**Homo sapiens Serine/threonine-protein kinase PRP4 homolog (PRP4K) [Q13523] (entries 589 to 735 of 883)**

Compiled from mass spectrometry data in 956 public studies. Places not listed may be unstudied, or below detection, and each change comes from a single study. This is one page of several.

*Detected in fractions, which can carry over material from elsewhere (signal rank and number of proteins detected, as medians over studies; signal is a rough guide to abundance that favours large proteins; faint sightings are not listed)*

glioblastoma cells, mitochondria-associated membranes — rank 1600 of 7500 (1 study)
foreskin fibroblasts, nucleus — rank 1300 of 4500 (1 study)
engineered vascular tissue, ECM-enriched extract (guanidine) — rank 1700 of 7800 (1 study)
BLaER1 cells, chromatin — rank 1400 of 4800 (1 study)
HEK293T cells, microsomes — rank 1500 of 5600 (1 study)
fibroblasts, organelles — rank 1700 of 6700 (1 study)
angular gyrus, sarkosyl-insoluble fraction — rank 2200 of 7500 (1 study)

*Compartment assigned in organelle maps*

nucleus — U2OS cells, Flp-In 293 cells, liver, SGBS adipocytes, SGBS preadipocytes, iNeurons, CFBE41o- cells

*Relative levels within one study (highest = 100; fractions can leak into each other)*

RKO cells 100, induced pluripotent stem cells 77, HT-29 cells 49
foreskin fibroblasts 100, embryoid bodies 65, embryonic stem cells 56
UT-7 cells 100, U-937 cells 73, SET-2 cells 69, EOL-1 cells 68, down to HL-60 cells 32
HEK293T cells 100, HCT116 cells 95, RPE1 cells 70, U2OS cells 54
Hep3B cells 100, HepG2 cells 97, PLC/PRF/5 cells 79, HLF cells 75, down to HuH-6 cells 48
MIA PaCa-2 cells 100, PANC-1 cells 74, AsPC-1 cells 68, SW1990 cells 67, down to Panc 10.05 cells 44
Hep3B cells 100, HepG2 cells 97, PLC/PRF/5 cells 79, HLF cells 74, down to PH5CM-LTb1 cells 40
fractions of neural stem cells: nucleus 100, whole 24, cytosol 23
fractions of HEK293T cells: whole 100, microsomes 81, REEP5-positive ER membrane vesicles 47

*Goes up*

human cerebral organoids derived from stem cells; day 25 vs day 0 of differentiation: 1.3× (n=4)
human cultured cells; cysteine vs untreated: 2.1× (n=3)
laser-microdissected epithelial cells from human fallopian tube lesions and high-grade serous carcinoma; invasive carcinoma vs FOXJ1-negative epithelium: 1.5× (n=6)
human FreeStyle 293-F (HEK293) suspension cells; AAV5 triple transfection (72 h) vs mock transfection: 1.9× (n=3)
human HFF-1 foreskin fibroblasts; HCMV infection (48 h) vs mock, in ZAP knockout cells: 1.5× (n=4)
human HT-29 colorectal adenocarcinoma cells; 50 µM mitragynine (24 h) vs DMSO vehicle: 1.6× (n=5)
polysomes isolated from human Huh7 cells; poliovirus (3 h) vs mock: 4.5× (n=3)
polysomes isolated from human Huh7 cells; poliovirus (4 h) vs mock: 5.2× (n=3)
human induced pluripotent stem cells 201B7 vs human dermal fibroblasts HDF1388 in culture; iPSC 201B7 vs parental dermal fibroblasts: 2.2× (n=3)
small extracellular vesicles from the supernatant of human iPSC-derived astrocytes; JC polyomavirus infection (day 21) vs mock infection: 11× (n=4)
liver tissue from patients with hepatocellular carcinoma; hepatocellular carcinoma tumor vs adjacent non-tumor tissue: 2.2× (n=124)
formalin-fixed paraffin-embedded liver tissue from patients with hepatocellular carcinoma; lymphocyte-rich hepatocellular carcinoma vs adjacent normal tissue: 1.9× (n=13)
early-stage non-small cell lung cancer tumours; squamous cell carcinoma vs adenocarcinoma: 1.4× (n=32)
early-stage non-small cell lung cancer tumours; large cell neuroendocrine carcinoma vs adenocarcinoma: 1.7× (n=10)
extracellular vesicles secreted by human MOLM-14 acute myeloid leukemia cells; 100 nM crenolanib vs DMSO control: 1.7× (n=3)
extracellular vesicles secreted by human MOLM-14 acute myeloid leukemia cells; 10 nM crenolanib plus 50 nM HPI-1 vs DMSO control: 1.4× (n=3)
formalin-fixed paraffin-embedded pancreas tissue from people; pancreatoblastoma vs normal: 2.3× (n=9)
formalin-fixed paraffin-embedded pancreas tissue from people; pancreatoblastoma vs acinar cell carcinoma: 1.5× (n=10)

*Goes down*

human A375 melanoma cells; A922500 (DGAT1 inhibitor, 72 h) vs untreated: 1.7× (n=3)
human A549 lung adenocarcinoma cells expressing ACE2 and H2B-mRFP, infected with SARS-CoV-2; MDM2 knockout vs non-targeting control, both infected with SARS-CoV-2: 1.7× (n=4)
primary B cells isolated from human peripheral blood and cultured; EBV infection (4 days) vs uninfected: 1.4× (n=3)
primary B cells isolated from human peripheral blood and cultured; EBV infection (7 days) vs uninfected: 1.5× (n=3)
primary B cells isolated from human peripheral blood and cultured; EBV infection (14 days) vs uninfected: 1.6× (n=3)
primary B cells isolated from human peripheral blood and cultured; EBV infection (28 days) vs uninfected: 1.6× (n=3)
human BT-549 breast cancer cells vs human MCF-10A breast epithelial cells; BT-549 triple-negative breast cancer cells vs non-tumorigenic MCF-10A cells: 1.5× (n=9)
chronically stimulated human primary CD8+ T cells expanded in culture; TWS119 (7 µmol/L) vs DMSO: 1.6× (n=3)
10-week cortical organoids differentiated from human induced pluripotent stem cells vs human induced pluripotent stem cells (UCLiOO017-A-1 line); cortical organoids (IDMA medium) vs undifferentiated iPSCs: 2.1× (n=3)
normal human dermal fibroblasts cultured in vitro; conversion into adipocyte-like cells vs non-converted fibroblasts: 4.7× (n=6)
human HEK293T cells; OX40L overexpression vs wild type: 1.5× (n=4)
human HEK293T cells; cysteine-free medium vs complete medium (24 h): 1.7× (n=4)
human HEK293T cells; MG132 vs DMSO in cysteine-free medium: 1.8× (n=4)
CD34-positive hematopoietic stem cells from mobilized peripheral blood of healthy donors, expanded in vitro; 14 days on 3D PDMS scaffolds vs day 0: 1.5× (n=4)
human embryonic stem cell-derived skeletal muscle myotubes (GENEA016 line) differentiated in culture; testosterone, follistatin and myokine cocktail combined vs untreated: 1.6× (n=3)
human embryonic stem cell-derived skeletal muscle myotubes (GENEA016 line) differentiated in culture; follistatin vs untreated: 1.8× (n=3)
human hTERT RPE-1 retinal pigment epithelial cells; ionizing radiation-induced senescence vs proliferating cells: 1.8× (n=4)
human Huh7 hepatoma cells; MERS-CoV infection (24 h) vs mock: 1.5× (n=3)
human Huh7 hepatoma cells; SARS-CoV infection (24 h) vs mock: 2.2× (n=3)
human Huh7 hepatoma cells; SARS-CoV infection (48 h) vs mock: 1.8× (n=3)
H9 human embryonic stem cells differentiating into induced neurons by NGN2 induction; day 1 vs day 0 of neuronal differentiation: 1.7× (n=2)
H9 human embryonic stem cells differentiating into induced neurons by NGN2 induction; day 2 vs day 0 of neuronal differentiation: 1.7× (n=2)
H9 human embryonic stem cells differentiating into induced neurons by NGN2 induction; day 4 vs day 0 of neuronal differentiation: 1.5× (n=2)
H9 human embryonic stem cells differentiating into induced neurons by NGN2 induction; day 8 vs day 0 of neuronal differentiation: 2× (n=2)
H9 human embryonic stem cells differentiating into induced neurons by NGN2 induction; day 10 vs day 0 of neuronal differentiation: 1.5× (n=2)
human iPSC-derived NGN2-induced glial-free excitatory neurons (igNeurons) differentiated from iPSCs; day 40 neurons vs undifferentiated iPSCs: 3.2× (n=3)
human iPSC-derived cells carrying doxycycline-inducible NGN2, cultured feeder-free; day 7 of neuronal induction vs undifferentiated iPSCs: 1.6× (n=3)
human iPSC-derived cells carrying doxycycline-inducible NGN2, cultured feeder-free; day 14 of neuronal induction vs undifferentiated iPSCs: 1.6× (n=3)
human iPSC-derived cardiomyocytes; day 60 vs day 5 of maturation, wild type: 2.2× (n=3)
human iPSC-derived cardiomyocytes; day 60 vs day 5 of maturation, cTnC D65A mutant: 3.2× (n=3)
human iPSC-derived endothelial cells vs human induced pluripotent stem cells; iPSC-derived endothelial cells (day 21) vs undifferentiated iPSCs: 2.2× (n=3)
human Ff-I01 iPSCs differentiated into hepatocyte-like cells in 2D culture; day 21 of differentiation vs day 0 iPSCs: 1.4× (n=3)
human K029A melanoma cells; chronic BRAF-inhibitor resistant vs parental, both DMSO-treated: 1.6× (n=3)
NP-40-soluble proteins of human K562 cells; heat shock (1 h recovery) vs mock shock: 1.4× (n=3)
NP-40-soluble proteins of human K562 cells; heat shock (2 h recovery) vs mock shock: 1.4× (n=3)
RNA-crosslinked protein interphase (OOPS) from human KU812 cells; RUNX1 depletion vs control: 1.7× (n=3)
monocyte-derived myeloid cells from healthy human blood donors vs monocytes from healthy human blood donors; M1 macrophages vs monocytes: 2× (n=3)
monocyte-derived myeloid cells from healthy human blood donors vs monocytes from healthy human blood donors; M2 macrophages vs monocytes: 1.9× (n=3)
human MDA-MB-231 breast cancer cells; palbociclib (7 days) vs DMSO, in serum-containing medium: 1.9× (n=2)
human MDA-MB-231 breast cancer cells; palbociclib (7 days) vs DMSO, serum-free medium for the last 24 h: 1.7× (n=3)
human MDA-MB-435 cells; CPYPP (10 µM, 24 h) vs untreated: 2× (n=2)
human OV231 ovarian cancer cells; wheldone (1 µM, 24 h) vs DMSO: 1.6× (n=3)
human RD-ES Ewing sarcoma cells with doxycycline-inducible EWSR1-FLI1 shRNA; doxycycline-induced EWSR1-FLI1 knockdown vs untreated: 1.8× (n=3)
human ReNcell neural stem cells differentiated into neurons; day 8 vs day 0 of neuronal induction, 2D culture: 1.4× (n=2)
human ReNcell neural stem cells differentiated into neurons; day 18 vs day 0 of neuronal induction, 2D culture: 1.5× (n=2)
human U-2 OS osteosarcoma cells; CPSF6 knockdown vs non-silencing control, both at 37 °C: 1.8× (n=4)
human U-2 OS osteosarcoma cells; CPSF6 knockdown vs non-silencing control, both at 32 °C: 2.1× (n=4)
human U-2 OS osteosarcoma cells; CPSF6 knockdown vs non-silencing control, both at 39 °C: 1.7× (n=4)
tissue-engineered human veins; reconditioning with whole blood vs decellularized: 1.5× (n=15)
human WI-38 fibroblast cells; aging vs control: 2.4×

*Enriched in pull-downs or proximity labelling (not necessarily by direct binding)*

streptavidin pull-downs of biotinylated proteins from human A549 cells expressing BRD9-TurboID vs streptavidin pull-downs of biotinylated proteins from human A549 cells expressing mCherry-TurboID; BRD9-TurboID vs mCherry-TurboID control: 4.2× (n=3)
immunoprecipitates from cultured human cells carrying a control Renilla sgRNA; DHX15 pull-down vs control IgG: 3.4× (n=3)
streptavidin pull-downs of biotinylated proteins from human cells with doxycycline-inducible TurboID fusions; RAF1 catalytic domain-TurboID vs GFP-TurboID, both serum starved for 20 h: 2.1× (n=3)
anti-GFP pull-downs from human cultured cells; GFP-TAF2-IDR pull-down vs control pull-down: 3.2× (n=4)
immunoprecipitates from cultured human cells; XRN1 pull-down vs GFP pull-down, Sindbis virus-infected: quantified only in XRN1 SINV (n=3)
BioID streptavidin pull-downs of BirA*-ARGLU1 from human Flp-In T-REx 293 cells vs streptavidin pull-downs of BirA* control from human Flp-In T-REx 293 cells; BirA*-ARGLU1 pull-down vs BirA* alone, both vehicle-treated: quantified only in ARGLU1 vehicle (n=2)
streptavidin BioID pull-downs from human HEK293 T-REx Flp-In cells; BirA*-ALKBH5 pull-down vs BirA* alone: 2.1× (n=3)
tagged-bait pull-downs from human Flp-In T-REx 293 cells; ADAR1 p110 wild-type bait vs GFP control bait, no interferon: 15× (n=3)
tagged-bait pull-downs from human Flp-In T-REx 293 cells; ADAR1 p150 wild-type bait vs GFP control bait, no interferon: 17× (n=2)
tagged-bait pull-downs from human Flp-In T-REx 293 cells; ADAR1 p110 wild-type bait vs GFP control bait, interferon treated: quantified only in p110 WT IFN (n=3)
tagged-bait pull-downs from human Flp-In T-REx 293 cells; ADAR1 p150 wild-type bait vs GFP control bait, interferon treated: quantified only in p150 WT IFN (n=3)
lncRNA RAP-MS pull-downs from human foreskin fibroblasts lytically infected with HCMV Toledo; RNA4.9 sense probe vs antisense probe: quantified only in RNA4.9 sense (n=2)
proximity-labelled proteins in human Flp-In T-REx 293 UPF3B knockout cells; TurboID-UPF3B wild type vs TurboID control: quantified only in UPF3B wild type (n=3)
streptavidin pull-downs of biotinylated proteins from human HEK293 Flp-In T-REx cells expressing FLAG-TurboID constructs; full-length RNPS1-TurboID vs NLS-TurboID control: 14× (n=4)
streptavidin pull-downs of biotinylated proteins from human HEK293 Flp-In T-REx cells expressing FLAG-TurboID constructs; RNPS1 C-terminal deletion-TurboID vs NLS-TurboID control: 9× (n=4)
streptavidin pull-downs of biotinylated proteins from human HEK293 Flp-In T-REx cells expressing FLAG-TurboID constructs; RNPS1 RRM-TurboID vs NLS-TurboID control: 2.5× (n=4)
streptavidin pull-downs of biotinylated proteins from human HEK293 Flp-In T-REx cells expressing Myc-UltraID constructs; full-length RNPS1-UltraID vs NLS-UltraID control: quantified only in RNPS1 full-length (n=4)
anti-FLAG pull-downs from human HEK293 cells stably expressing FLAG-HA-tagged proteins; KAT6A wild-type pull-down vs GFP alone: quantified only in KAT6A wild-type (n=2)
anti-FLAG pull-downs from human HEK293 cells stably expressing FLAG-HA-tagged proteins; KAT6A WH1 KQ-AA mutant pull-down vs GFP alone: quantified only in KAT6A WH1 mutant (n=3)
pull-downs with recombinant AMP-Rlig1 from lysates of human HEK293 Rlig1-knockout cells vs pull-downs with beads alone from lysates of human HEK293 Rlig1-knockout cells; AMP-Rlig1 pull-down vs bead control, menadione-treated cells: 5.2× (n=3)
pull-downs with recombinant K57A-Rlig1 from lysates of human HEK293 Rlig1-knockout cells vs pull-downs with beads alone from lysates of human HEK293 Rlig1-knockout cells; K57A-Rlig1 pull-down vs bead control, menadione-treated cells: 5.2× (n=3)
Strep-Tactin pull-downs from human HEK293T cell lysate; H1.2 pull-down vs empty beads: 12× (n=3)
human 293T cells; organic solvent extraction followed by Ti4+-IMAC capture vs total cell lysate: 19× (n=3)
human 293T cells expressing APEX2 alone or APEX2-tagged ER exit site components; APEX2-SEC12 vs APEX2 alone, in parental cells: 2.1× (n=4)
human 293T cells expressing APEX2 alone or APEX2-tagged ER exit site components; APEX2-SEC23B vs APEX2 alone, in parental cells: 2.3× (n=4)
human 293T cells expressing APEX2 alone or APEX2-tagged ER exit site components; APEX2-SEC24A vs APEX2 alone, in parental cells: 2.6× (n=4)
BioID streptavidin pull-downs from human HEK293T cells; TRMT112-BirA* pull-down vs eGFP-BirA*: 3.7× (n=5)
anti-FLAG pull-downs from human HEK293T cells transfected with N-terminal Strep-Flag-tagged constructs; CEP70 CC1-2 fragment pull-down vs RAF1 control pull-down: 2.7× (n=6)
anti-FLAG pull-downs from human HEK293T cells; induced MC089-FLAG pull-down vs empty vector pull-down: 2.4× (n=4)
anti-GFP pull-downs from human HEK293T cells; GFP-PP1-NIPP1 pull-down vs GFP alone: quantified only in GFP-PP1-NIPP1 (n=3)
anti-GFP pull-downs from human HEK293T cells; SRRM2-mVenus pull-down vs mVenus alone: 6× (n=3)
anti-GFP pull-downs from human HEK293T cells; SRRM2 S1444P-mVenus pull-down vs mVenus alone: 7.9× (n=3)
anti-Flag BAR pull-downs from human MCF7-Tet-Off cells with inducible ERα-Flag; ERα-Flag BAR without doxycycline vs with doxycycline (ERα-Flag silenced): 5.4× (n=3)
anti-GFP pull-downs from human MDA-MB-231 cells expressing SRSF7-GFP vs anti-GFP pull-downs from human MDA-MB-231 cells expressing GFP; SRSF7-GFP pull-down vs GFP alone, both with DMSO-free untreated cells: 6.6× (n=4)
streptavidin pull-downs of biotinylated proteins from human MRC-5/hTERT lung fibroblasts expressing TurboID fusions; IRF9-TurboID vs TurboID-GFP, both with IFN-α2 for 20 min: 12× (n=3)
RIME pull-downs from human OCI-Ly7 lymphoma cells; anti-PCGF6 pull-down vs rabbit IgG, DMSO-treated cells: 3.3× (n=4)
pull-downs from nuclear and chromatin lysates of human THP-1 cells; CDK11 pull-down vs rabbit IgG, DMSO-treated cells: 11× (n=3)
BioID proximity-labelled proteins from human T-REx HEK293 cells; NS5 BioID vs negative control: 4.7× (n=4)

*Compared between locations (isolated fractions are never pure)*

Homo sapiens CD4+ T cells; nucleus vs cytosol, resting cells: 11× higher (n=3)
Homo sapiens cultured cells; nucleus vs cytoplasm in mock-infected cells: 150× higher (n=4)
Homo sapiens; foreskin fibroblasts vs HS980 embryonic stem cells: 1.8× higher (n=3)
Homo sapiens foreskin fibroblasts; nuclear vs cytoplasmic fraction, mock-infected: 3.8× higher (n=3)
Homo sapiens HEK293F cells; nuclear fraction vs cytoplasmic fraction: quantified only in nucleus input (n=4)
Homo sapiens; HepG2 cells vs PH5CH hepatocytes: 1.6× higher (n=3)
Homo sapiens; HT-29 cells vs iPSCs: 1.6× lower (n=3)
Homo sapiens; HUVECs vs iPSCs: 2.6× lower (n=3)
Homo sapiens iPSC-derived cortical neurons; neurites vs somata, wild-type ZNF804A: 2.1× lower (n=5)
human neural stem cells; nucleus vs whole cell input: 3.9× higher (n=4)
human neural stem cells; nucleus vs cytosol: 4.3× higher (n=4)

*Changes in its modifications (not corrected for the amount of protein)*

K170 acetylation (Q13523): human JJN3 multiple myeloma cells; KANSL2 knockout vs wild type: 1.4× higher (n=4)
K656 acetylation (Q13523): human HAP1 cells; MS-275 (3 µM, 24 h) vs untreated: 1.5× lower (n=3)
S142 phosphorylation (Q13523): human Jurkat T cells; activation for 6 h vs unstimulated: 4.9× higher (n=3)
S142 phosphorylation (Q13523): human Jurkat T cells; activation for 18 h vs unstimulated: 4.2× higher (n=3)
S142 phosphorylation (Q13523): human SW837 colorectal cancer cells; MRTX1257 (72 h) vs DMSO: 1.5× higher (n=4)
S142 and/or S144 phosphorylation (Q13523): differentiated human SGBS adipocytes at day 12; 2 µM rosiglitazone vs solvent control: 2.4× higher (n=4)
S142 and/or S144 phosphorylation (Q13523): human SW-480 colorectal adenocarcinoma cells; LB-100 (4 µM, 12 h) vs untreated: 2× lower (n=4)
S144 phosphorylation (Q13523): human Jurkat T cells; activation for 15 min vs unstimulated: 5.3× higher (n=3)
S144 phosphorylation (Q13523): human Jurkat T cells; activation for 6 h vs unstimulated: 4.9× higher (n=3)
S144 phosphorylation (Q13523): human Jurkat T cells; activation for 18 h vs unstimulated: 3.9× higher (n=3)
S165 phosphorylation (Q13523): human pluripotent stem cells differentiating into cerebral organoids; 8 days vs 0 min of differentiation: 1.5× higher (n=4)
S20 phosphorylation (Q13523): human HaCaT cells; 10% serum (10 min) vs untreated: 2.6× lower (n=4)
S20 phosphorylation (Q13523): human MIA PaCa-2 cells; 10% serum (10 min) vs untreated: 2.7× lower (n=4)